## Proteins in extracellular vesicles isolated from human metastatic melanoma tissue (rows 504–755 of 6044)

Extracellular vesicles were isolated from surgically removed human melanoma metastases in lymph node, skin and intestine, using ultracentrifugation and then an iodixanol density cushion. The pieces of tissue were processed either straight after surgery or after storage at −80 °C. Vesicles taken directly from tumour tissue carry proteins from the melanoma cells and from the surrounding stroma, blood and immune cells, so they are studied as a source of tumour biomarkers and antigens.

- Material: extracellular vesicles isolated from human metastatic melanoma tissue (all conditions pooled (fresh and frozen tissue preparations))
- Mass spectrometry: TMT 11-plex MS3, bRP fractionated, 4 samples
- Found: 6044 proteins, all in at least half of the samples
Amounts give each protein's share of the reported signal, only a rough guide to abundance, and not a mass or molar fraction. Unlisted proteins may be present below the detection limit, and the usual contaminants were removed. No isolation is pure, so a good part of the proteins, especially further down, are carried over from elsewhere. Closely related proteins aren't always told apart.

Rank	Gene	Amount (%)	Annotated in
504	NPC2	0.044	secreted and endoplasmic reticulum
505	CYFIP1	0.044	cytoplasm and perinuclear region
506	RPS6	0.044	cytoplasm and nucleus
507	GLB1	0.044	lysosome and cytoplasm
508	WDR1	0.043	cytoplasm and cytoskeleton
509	PLXNB2	0.043	cell membrane
510	RPL32	0.043	cytoplasm
511	ATRN	0.043	cell membrane and secreted
512	CHID1	0.043	secreted and lysosome
513	LSS	0.043	endoplasmic reticulum
514	SEC61A1	0.043	endoplasmic reticulum
515	RAB35	0.043	cell membrane and membrane
516	PIK3C2A	0.043	cell membrane and cytoplasmic vesicle
517	DHX30	0.043	cytoplasm and mitochondrion
518	ANKFY1	0.043	cytoplasm and endosome membrane
519	ACADM	0.043	mitochondrion
520	FKBP9	0.043	endoplasmic reticulum
521	EIF3A	0.043	cytoplasm
522	SEL1L	0.043	endoplasmic reticulum
523	CCT2	0.043	cytoplasm
524	NBAS	0.043	cytoplasm and endoplasmic reticulum
525	ACOX1	0.042	peroxisome
526	RPL23	0.042	cytoplasm
527	IPO5	0.042	cytoplasm and nucleus
528	XPO7	0.042	cytoplasm and nucleus
529	TMT1A	0.042	lipid droplet and endoplasmic reticulum
530	PLBD2	0.042	lysosome
531	EPB41L3	0.042	cytoplasm and cytoskeleton
532	CANT1	0.042	endoplasmic reticulum and Golgi
533	STIP1	0.042	cytoplasm and nucleus
534	FKBP4	0.042	cytoplasm and cytosol
535	CTSA	0.042	lysosome
536	RPS24	0.042	cytoplasm and nucleus
537	UQCRC1	0.042	mitochondrion
538	RPS17	0.042	cytoplasm and nucleus
539	RPL30	0.042	cytoplasm
540	STXBP1	0.042	cytoplasm and cytosol
541	PLXNA1	0.042	cell membrane
542	PRDX5	0.042	mitochondrion and cytoplasm
543	MTOR	0.042	lysosome and endoplasmic reticulum
544	TOMM70	0.042	mitochondrion
545	ATP2B1	0.042	cell membrane and basolateral cell membrane
546	AP3D1	0.042	cytoplasm and Golgi
547	GUSB	0.042	lysosome
548	CD163	0.042	secreted and cell membrane
549	HK1	0.042	mitochondrion and cytoplasm
550	TYRP1	0.041	melanosome membrane
551	EMC7	0.041	endoplasmic reticulum
552	OSTM1	0.041	lysosome
553	URB1	0.041	nucleus and nucleolus
554	CCT7	0.041	cytoplasm
555	DNAJC3	0.041	endoplasmic reticulum
556	CLCN3	0.041	early endosome membrane and late endosome membrane
557	SQOR	0.041	mitochondrion
558	MDH2	0.041	mitochondrion
559	NCL	0.041	nucleus and nucleolus
560	OXCT1	0.041	mitochondrion
561	ITPR1	0.041	endoplasmic reticulum and cytoplasmic vesicle
562	EPB41L2	0.041	cytoplasm and cytoskeleton
563	FGB	0.041	secreted
564	PTK7	0.041	membrane and cell junction
565	UBTF	0.041	nucleus and nucleolus
566	CAPN1	0.041	cytoplasm and cell membrane
567	EEF1D	0.041	nucleus
568	GNPAT	0.041	peroxisome
569	CA14	0.04	membrane
570	FGG	0.04	secreted
571	RECQL	0.04	nucleus
572	PUM3	0.04	nucleus and nucleolus
573	FBL	0.04	nucleus and nucleolus
574	MCM3	0.04	nucleus and chromosome
575	GNAI2	0.04	cytoplasm and cytoskeleton
576	KIF5B	0.04	cytoplasm and cytoskeleton
577	UBA1	0.04	cytoplasm and mitochondrion
578	PLOD1	0.04	rough endoplasmic reticulum membrane
579	TMEM43	0.04	endoplasmic reticulum and nucleus
580	SLC7A8	0.04	cell membrane and basolateral cell membrane
581	MAN2A1	0.04	Golgi
582	USP9X	0.04	cytoplasm and cytosol
583	CD151	0.04	cell membrane
584	GOLM2	0.04	membrane
585	NOC2L	0.04	nucleus and nucleoplasm
586	CAV1	0.04	Golgi and cell membrane
587	CSNK2A2	0.04	nucleus and cytoplasm
588	AAAS	0.04	nucleus and nuclear pore complex
589	RAB11B	0.04	recycling endosome membrane and cytoplasmic vesicle
590	SAMM50	0.039	mitochondrion and cytoplasm
591	GHITM	0.039	mitochondrion
592	ATL3	0.039	endoplasmic reticulum
593	AHCY	0.039	cytoplasm and melanosome
594	NOP56	0.039	nucleus and nucleolus
595	RAN	0.039	nucleus and cytoplasm
596	LAMP2	0.039	lysosome and endosome membrane
597	HSP90AB1	0.039	cytoplasm and melanosome
598	WARS1	0.039	cytoplasm
599	SDHA	0.039	mitochondrion
600	CHMP3	0.039	cytoplasm and cytosol
601	DARS1	0.039	cytoplasm and cytosol
602	SEC22B	0.039	endoplasmic reticulum and Golgi
603	SRP9	0.039	cytoplasm
604	FUT8	0.039	Golgi
605	IDH2	0.039	mitochondrion
606	POR	0.039	endoplasmic reticulum
607	UBA6	0.039	
608	ETFDH	0.039	mitochondrion
609	NDUFA9	0.039	mitochondrion
610	EIF2S3	0.038	cytoplasm and cytosol
611	AGL	0.038	cytoplasm
612	YWHAE	0.038	nucleus and cytoplasm
613	C5	0.038	secreted and target cell membrane
614	CLUH	0.038	cytoplasm and cytoplasmic granule
615	F11R	0.038	cell junction and tight junction
616	LRBA	0.038	cell membrane and endoplasmic reticulum
617	DCTN1	0.038	cytoplasm and cytoskeleton
618	GALNS	0.038	lysosome
619	CLPB	0.038	mitochondrion
620	PFKM	0.038	cytoplasm
621	DNAJA1	0.038	membrane and cytoplasm
622	ABHD16A	0.038	membrane
623	DNAJB11	0.038	endoplasmic reticulum
624	GOLM1	0.038	Golgi
625	CEBPZ	0.038	nucleus
626	CSNK2A1	0.038	nucleus
627	UGGT2	0.038	endoplasmic reticulum
628	PRKAG1	0.038	
629	TALDO1	0.038	nucleus and cytoplasm
630	SEPTIN2	0.038	cytoplasm and cytoskeleton
631	LMAN2	0.038	endoplasmic reticulum and Golgi
632	ACAT1	0.038	mitochondrion
633	HNRNPM	0.038	nucleus and nucleolus
634	PIGS	0.038	endoplasmic reticulum
635	ATP5ME	0.038	mitochondrion
636	ARL6IP5	0.038	endoplasmic reticulum and cell membrane
637	TM9SF1	0.038	lysosome and cytoplasmic vesicle
638	NAGLU	0.038	lysosome
639	ECHS1	0.038	mitochondrion
640	LEMD3	0.038	nucleus
641	SUMF2	0.038	endoplasmic reticulum
642	GALNT1	0.038	Golgi and secreted
643	RPS18	0.037	cytoplasm
644	CUL3	0.037	nucleus and Golgi
645	FERMT3	0.037	cell projection and podosome
646	ECPAS	0.037	endoplasmic reticulum and endosome
647	ADAM17	0.037	cell membrane
648	GFM1	0.037	mitochondrion
649	TTC13	0.037	
650	HS2ST1	0.037	Golgi
651	VARS1	0.037	
652	UPF1	0.037	cytoplasm and p-body
653	TCIRG1	0.037	membrane
654	COLGALT1	0.037	endoplasmic reticulum
655	SMCHD1	0.037	chromosome
656	DIAPH1	0.037	cell membrane and cell projection
657	PELP1	0.037	nucleus and nucleolus
658	NDRG1	0.037	cytoplasm and cytosol
659	ACOT7	0.037	cytoplasm and cytosol
660	GNG12	0.037	cell membrane
661	RAB32	0.037	mitochondrion and cytoplasmic vesicle
662	EPB41	0.037	cytoplasm and cytoskeleton
663	REEP5	0.037	endoplasmic reticulum and sarcoplasmic reticulum membrane
664	MACROH2A1	0.037	nucleus and chromosome
665	PPP2R1A	0.037	cytoplasm and nucleus
666	CD74	0.036	cell membrane and endoplasmic reticulum
667	RPA1	0.036	nucleus and pml body
668	B3GLCT	0.036	endoplasmic reticulum
669	EIF3CL	0.036	cytoplasm
670	APOD	0.036	secreted
671	FECH	0.036	mitochondrion
672	LUM	0.036	secreted and extracellular space
673	PKD2	0.036	cell projection and cilium membrane
674	THEM6	0.036	secreted
675	SAMHD1	0.036	nucleus and chromosome
676	COPB2	0.036	cytoplasm and cytosol
677	STING1	0.036	endoplasmic reticulum and cytoplasm
678	TBL2	0.036	
679	PLD1	0.036	cytoplasm and perinuclear region
680	SLC9A1	0.036	cell membrane and basolateral cell membrane
681	AP2A2	0.036	cell membrane and membrane
682	ITGB3	0.036	cell membrane and cell projection
683	DEK	0.036	nucleus
684	FOLR2	0.036	cell membrane and secreted
685	ABHD12	0.036	endoplasmic reticulum
686	ITGAX	0.036	membrane
687	RPL21	0.036	cytoplasm and cytosol
688	YWHAG	0.036	cytoplasm and cytosol
689	SDF4	0.036	Golgi and cytoplasm
690	ATP6V1E1	0.036	apical cell membrane and cytoplasmic vesicle
691	TMX2	0.036	endoplasmic reticulum and mitochondrion
692	GPI	0.036	cytoplasm and secreted
693	CCT5	0.035	cytoplasm and cytoskeleton
694	RPL28	0.035	cytoplasm
695	MET	0.035	membrane and secreted
696	DDX18	0.035	nucleus and nucleolus
697	CNPY3	0.035	endoplasmic reticulum
698	CCT3	0.035	cytoplasm
699	CTTN	0.035	cytoplasm and cytoskeleton
700	DPYSL2	0.035	cytoplasm and cytosol
701	PRDX2	0.035	cytoplasm
702	GSN	0.035	cytoplasm and cytoskeleton
703	ERO1A	0.035	endoplasmic reticulum and Golgi
704	PSMD12	0.035	
705	CNOT1	0.035	cytoplasm and p-body
706	GGT1	0.035	cell membrane
707	DNAJA4	0.035	membrane
708	EIF4G2	0.035	
709	LCP1	0.035	cytoplasm and cytoskeleton
710	ST3GAL4	0.035	Golgi and secreted
711	LRRC59	0.035	microsome membrane and endoplasmic reticulum
712	BMS1	0.035	nucleus and nucleolus
713	CD81	0.035	cell membrane and basolateral cell membrane
714	PITRM1	0.035	mitochondrion
715	COX5B	0.035	mitochondrion
716	SERPING1	0.035	secreted
717	SQLE	0.035	microsome membrane and endoplasmic reticulum
718	CHMP4B	0.035	cytoplasm and cytosol
719	TEP1	0.035	nucleus and chromosome
720	CFH	0.035	secreted
721	IDH1	0.035	cytoplasm and cytosol
722	PALS2	0.035	membrane
723	SLC25A1	0.034	mitochondrion
724	HTT	0.034	cytoplasm and nucleus
725	PSMD11	0.034	nucleus and cytoplasm
726	CHPF2	0.034	Golgi
727	EZR	0.034	apical cell membrane and cell projection
728	HERC2	0.034	cytoplasm and cytoskeleton
729	ADGRE5	0.034	cell membrane and secreted
730	GSTM3	0.034	cytoplasm
731	SYPL1	0.034	cytoplasmic vesicle membrane and melanosome
732	EIF4A3	0.034	nucleus and cytoplasm
733	PRKAA1	0.034	cytoplasm and nucleus
734	VPS18	0.034	late endosome membrane and lysosome
735	SUB1	0.034	nucleus
736	RPS13	0.034	cytoplasm and nucleus
737	RPL31	0.034	cytoplasm
738	CDC42	0.034	cell membrane and cytoplasm
739	DDX17	0.034	nucleus and nucleolus
740	TSPAN10	0.034	cell membrane
741	DPM1	0.034	endoplasmic reticulum
742	GNAQ	0.034	cell membrane and Golgi
743	BPNT2	0.034	Golgi
744	EIF3B	0.034	cytoplasm and stress granule
745	SHMT2	0.034	mitochondrion and cytoplasm
746	APEH	0.034	cytoplasm
747	ELMO2	0.034	cytoplasm and cytosol
748	TCP1	0.034	cytoplasm and cytosol
749	GNPTG	0.034	secreted and Golgi
750	NPM1	0.034	nucleus and nucleolus
751	PDIA5	0.034	endoplasmic reticulum
752	ACP2	0.034	lysosome
753	PRCP	0.034	lysosome
754	GAR1	0.034	nucleus and nucleolus
755	ANO10	0.034	cell membrane